Lss, Lanosterol synthase in Rattus norvegicus

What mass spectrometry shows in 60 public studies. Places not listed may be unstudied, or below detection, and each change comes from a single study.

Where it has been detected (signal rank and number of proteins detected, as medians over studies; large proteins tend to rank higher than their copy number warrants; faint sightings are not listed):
- trigeminal ganglion [no. 620 of 4800 (1 study)]
- prostate [no. 570 of 3900 (1 study)]
- INS-1E cells [no. 960 of 10000 (1 study)]
- bone marrow mesenchymal stromal cells [no. 880 of 7300 (1 study)]
- oligodendrocyte precursor cells [no. 620 of 3400 (1 study)]
- R28 cells [no. 840 of 4200 (1 study)]
- cultured neuronal cells [no. 1100 of 6300 (1 study)]
- spinal cord [no. 1000 of 5500 (4 studies, 820 to 4100)]
- cortical neurons [no. 920 of 3300 (2 studies, 620 to 1200)]
- liver [no. 960 of 3300 (11 studies, middle half 810 to 1400)]
- astrocytes [no. 1100 of 3700 (1 study)]
- Sertoli cells [no. 1400 of 4400 (1 study)]
- muscle [no. 810 of 1400 (1 study)]
- cardiac fibroblasts [no. 1100 of 2800 (1 study)]
- C6 cells [no. 820 of 1300 (1 study)]
- PC12 cells [no. 1400 of 3600 (1 study)]
- INS-1 832/13 cells [no. 1400 of 3200 (1 study)]
- spermatocytes [no. 1900 of 4300 (1 study)]
- spermatids [no. 1900 of 4200 (1 study)]
- INS-1 cells [no. 2100 of 5000 (1 study)]
- atrial cardiomyocytes [no. 2100 of 4400 (1 study)]
- testis [no. 1800 of 3000 (4 studies, 1200 to 3100)]
- neurointermediate lobe of pituitary [no. 2900 of 7400 (2 studies, 2700 to 3000)]
- cardiomyocytes [no. 1900 of 3000 (1 study)]
- kidney [no. 3000 of 7300 (3 studies, 3000 to 4100)]
- brain [no. 2300 of 3900 (3 studies, 960 to 2400)]
- frontal cortex [no. 3100 of 6700 (1 study)]
- skeletal muscle [no. 2300 of 3400 (1 study)]
- submandibular gland [no. 2700 of 4700 (1 study)]
- thymus [no. 2500 of 3800 (1 study)]
- lung [no. 3000 of 5100 (3 studies, 990 to 3000)]
- nucleus accumbens [no. 3300 of 5900 (2 studies, 3000 to 3600)]
- cerebellar white matter [no. 3300 of 4900 (1 study)]
- hippocampus [no. 4400 of 8500 (2 studies, 3400 to 5300)]
- glomerulus [no. 3700 of 6200 (1 study)]
- heart primordium [no. 4200 of 7200 (1 study)]
- kidney tubules [no. 4000 of 5900 (1 study)]
- primitive heart tube [no. 4500 of 7100 (1 study)]
- heart [no. 4700 of 6700 (1 study)]

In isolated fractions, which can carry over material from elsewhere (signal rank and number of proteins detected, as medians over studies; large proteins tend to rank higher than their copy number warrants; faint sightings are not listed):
- liver, microsomes [no. 220 of 5400 (1 study)]
- INS-1E cells, membranes [no. 640 of 9300 (1 study)]
- cultured neurons, membranes [no. 600 of 2300 (1 study)]
- INS-1E cells, nucleus [no. 2200 of 9300 (1 study)]

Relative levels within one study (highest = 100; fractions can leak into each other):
- liver 100, lung 99, testis 67, heart 66, down to kidney 20
- angiotumoroids 100, tumor cell spheroids 99, microvascular fragment spheroids 41
- fractions of INS-1E cells: membranes 100, whole 69, nucleus 25, cytoplasm 3

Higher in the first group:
- angiotumoroids of primary rat breast tumor cells co-cultured with adipose-derived microvascular fragments in low-attachment culture vs spheroids of rat adipose-derived microvascular fragments grown in low-attachment culture | angiotumoroid (tumor cells plus microvascular fragments) vs microvascular fragment spheroid | 2.5× (n=4)
- colonic epithelial cells isolated from male Wistar Munich rats | bile acid diet (1% w/w, 10 days) vs control diet | 1.4× (n=5)
- neonatal rat ventricular myocytes in culture | Tbx18 transduction vs GFP transduction | 1.6× (n=5)
- rat PC12 cells (total cell lysate) | ATG5 knockout vs wild type | quantified only in ATG5 KO (n=3)

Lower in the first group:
- cerebral arteries of spontaneously hypertensive rats vs cerebral arteries of Wistar Kyoto rats | spontaneously hypertensive vs normotensive Wistar Kyoto rats at 30 weeks | 3.3× (n=4)
- frontal cortex of 40-week-old rats | spontaneously hypertensive vs Wistar Kyoto rats, both 40 weeks old | 2.7× (n=4)
- liver of rats | ZSF1 obese HFpEF vs WKY control | 4.9× (n=5)
- lungs of neonatal rats | bronchopulmonary dysplasia model with vehicle vs sham | quantified only in Sham (n=6)

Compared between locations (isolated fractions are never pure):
- Rattus norvegicus | cardiac fibroblasts vs cardiomyocytes | 2.5× higher (n=3)
- Rattus norvegicus INS-1E cells | cytoplasm vs total lysate | 24× lower (n=3)
- Rattus norvegicus INS-1E cells | nucleus vs total lysate | 2.8× lower (n=3)
- Rattus norvegicus | kidney vs lung | 3.7× lower (n=8, technical repeats)
- Rattus norvegicus | liver vs brain | 4× higher (n=8, technical repeats)
- Rattus norvegicus | skeletal muscle vs liver, both fresh frozen | 1.5× higher (n=4)
- Rattus norvegicus | testis vs liver, both fresh frozen | 5.3× lower (n=4)